**Bos taurus LPO, Lactoperoxidase [P80025]**

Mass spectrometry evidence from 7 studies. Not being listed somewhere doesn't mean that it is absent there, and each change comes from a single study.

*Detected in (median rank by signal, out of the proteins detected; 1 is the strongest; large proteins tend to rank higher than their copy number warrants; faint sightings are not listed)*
Brie cheese (microbial community with Bos taurus)	no. 18 of 1400 (1 study)
cottage cheese (microbial community with Bos taurus)	no. 17 of 700 (1 study)
yogurt (microbial community with Bos taurus)	no. 17 of 580 (1 study)
sour cream (microbial community with Bos taurus)	no. 18 of 400 (1 study)
milk (Bos mutus with Bos taurus)	no. 25 of 410 (1 study)
milk	no. 34 of 400 (3 studies, 16 to 44)
milk somatic cells	no. 80 of 1500 (1 study)
submandibular gland	no. 130 of 3100 (1 study)

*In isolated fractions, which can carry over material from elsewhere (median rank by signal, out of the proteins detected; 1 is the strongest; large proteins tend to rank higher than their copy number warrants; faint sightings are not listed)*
infant formula, extracellular vesicles	no. 27 of 480 (1 study)
milk, extracellular vesicles	no. 130 of 490 (1 study)